## gpd-1, Glyceraldehyde-3-phosphate dehydrogenase, Neurospora crassa

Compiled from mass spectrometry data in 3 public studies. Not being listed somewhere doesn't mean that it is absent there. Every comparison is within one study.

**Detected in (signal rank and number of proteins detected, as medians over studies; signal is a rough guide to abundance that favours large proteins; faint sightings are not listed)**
- conidia [rank 10 of 3600 (1 study)]
- cultured cells [rank 18 of 3200 (2 studies, 2 to 33)]
- mycelium [rank 19 of 3600 (1 study)]